# VIT_16s0022g02200, Subtilisin-like protease SBT1.3, Vitis vinifera [F6HAR0]

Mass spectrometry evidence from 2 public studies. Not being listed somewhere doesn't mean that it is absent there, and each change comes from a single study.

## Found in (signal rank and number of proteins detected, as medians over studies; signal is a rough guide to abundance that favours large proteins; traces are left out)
berry mesocarp	#470 of 1400 (1 study)
leaf petiole	#1100 of 3900 (1 study)
leaf petiole (Vitis vinifera with Grapevine red blotch virus)	#2700 of 4000 (1 study)

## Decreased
berry mesocarp of Niagara Rosada grapevine | veraison vs pre-veraison | 22× (n=3)
berry mesocarp of Niagara Rosada grapevine | post-veraison vs pre-veraison | 25× (n=3)